## ZDS1 – Zeta-carotene desaturase, Chlamydomonas reinhardtii

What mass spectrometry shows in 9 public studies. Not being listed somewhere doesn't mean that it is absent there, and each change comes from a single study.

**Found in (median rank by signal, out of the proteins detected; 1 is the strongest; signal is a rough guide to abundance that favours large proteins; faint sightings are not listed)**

cultured cells — #800 of 2000 (7 studies, 400 to 1100)

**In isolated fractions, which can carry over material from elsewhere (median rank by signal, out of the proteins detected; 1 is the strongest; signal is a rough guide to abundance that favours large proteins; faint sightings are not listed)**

cultured cells, thylakoid membranes — #360 of 1300 (1 study)

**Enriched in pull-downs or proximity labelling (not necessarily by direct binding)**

HA-tagged uL5 pull-down (chloramphenicol) vs untagged control pull-down — anti-HA pull-downs from Chlamydomonas reinhardtii cells — 9.7x (n=3)
HA-tagged uS3 pull-down (chloramphenicol) vs wild-type untagged control pull-down — anti-HA pull-downs from Chlamydomonas reinhardtii cells — 23x (n=3)